## Arabidopsis thaliana PUR7 (Phosphoribosylaminoimidazole-succinocarboxamide synthase, chloroplastic) [P38025]

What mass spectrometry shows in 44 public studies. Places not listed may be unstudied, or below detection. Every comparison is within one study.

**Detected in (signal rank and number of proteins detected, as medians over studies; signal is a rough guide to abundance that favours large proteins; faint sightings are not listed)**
* cultured cells — #600 of 3500 (3 studies, 600 to 1400)
* cell suspension culture — #850 of 4800 (1 study)
* seedling (Arabidopsis thaliana with Actinacidiphila bryophytorum) — #1100 of 2400 (1 study)
* seedling (Arabidopsis thaliana with Actinacidiphila cocklensis) — #1200 of 2400 (1 study)
* whole plant — #1900 of 4600 (5 studies, 1500 to 3900)
* seedling — #2000 of 4700 (15 studies, middle half 1500 to 2200)
* leaf — #1600 of 3100 (8 studies, middle half 1500 to 1900)
* root — #2300 of 5700 (6 studies, 2000 to 4200)
* seed — #2800 of 7800 (1 study)
* rosette — #2100 of 3800 (3 studies, 1600 to 2900)
* shoot — #2300 of 4400 (5 studies, 1700 to 2600)
* mature pollen — #2200 of 3700 (1 study)

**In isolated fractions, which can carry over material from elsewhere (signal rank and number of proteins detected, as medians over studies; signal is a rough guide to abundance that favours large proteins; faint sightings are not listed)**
* cell suspension culture, soluble fraction — #800 of 6000 (1 study)

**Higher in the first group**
* whole seedlings of Arabidopsis thaliana Col-0 grown 3 days in the dark | 48 h white light vs 0 h (etiolated) | 1.6× (n=3)
* whole seedlings of Arabidopsis thaliana Col-0 grown 3 days in the dark | 72 h white light vs 0 h (etiolated) | 1.8× (n=3)
* whole seedlings of Arabidopsis thaliana Col-0 grown 3 days in the dark | 96 h white light vs 0 h (etiolated) | 1.6× (n=3)
* 3-day-old Arabidopsis thaliana seedlings | bpg2-2 mutant vs wild type | 4.3× (n=3)
* 3-day-old Arabidopsis thaliana seedlings | heterozygous uS10c deletion vs wild type | 4.9× (n=3)
* Arabidopsis thaliana plants | carbon starvation vs control with carbon, in atg5 knockout | 1.7× (n=4)
* Arabidopsis thaliana plants | carbon starvation vs control with carbon, in atg7 knockout | 1.7× (n=4)

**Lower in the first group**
* roots of 14-day-old Arabidopsis thaliana seedlings grown on MS Gelzan plates | proUBQ10::sfGFP-MfnG (OMY-producing) vs wild type | 1.6× (n=3)